## Glycine max LOC100817371 (MPN domain-containing protein) [A0A0R4J3E6]

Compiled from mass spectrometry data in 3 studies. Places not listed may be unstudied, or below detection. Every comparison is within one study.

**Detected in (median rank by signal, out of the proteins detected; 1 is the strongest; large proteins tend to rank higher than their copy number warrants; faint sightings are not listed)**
- root | no. 1500 of 5500 (1 study)
- leaf | no. 2100 of 7200 (1 study)
- radicle | no. 1600 of 3100 (1 study)